**2KGR (Glyoxylate/hydroxypyruvate/pyruvate reductase 2KGR), Vitis vinifera**

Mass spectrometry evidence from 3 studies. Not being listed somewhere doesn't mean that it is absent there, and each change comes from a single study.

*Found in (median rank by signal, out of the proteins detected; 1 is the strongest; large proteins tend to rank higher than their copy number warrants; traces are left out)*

  young leaf [#140 of 2400 (1 study)]
  young leaf (Vitis vinifera with Grapevine red blotch virus) [#140 of 2400 (1 study)]
  leaf (Vitis vinifera with Grapevine red blotch virus) [#180 of 3000 (1 study)]
  leaf [#210 of 2900 (1 study)]
  leaf petiole (Vitis vinifera with Grapevine red blotch virus) [#350 of 4000 (1 study)]
  leaf petiole [#400 of 3900 (1 study)]
  berry skin [#270 of 1000 (1 study)]
  berry skin (Vitis vinifera with Vitis berlandieri with Vitis riparia) [#280 of 1000 (1 study)]
  berry skin (Vitis vinifera with Vitis labrusca) [#330 of 820 (1 study)]

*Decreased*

  berry mesocarp of Niagara Rosada grapevine; veraison vs pre-veraison: 2.9x (n=3)
  berry mesocarp of Niagara Rosada grapevine; post-veraison vs pre-veraison: 2.4x (n=3)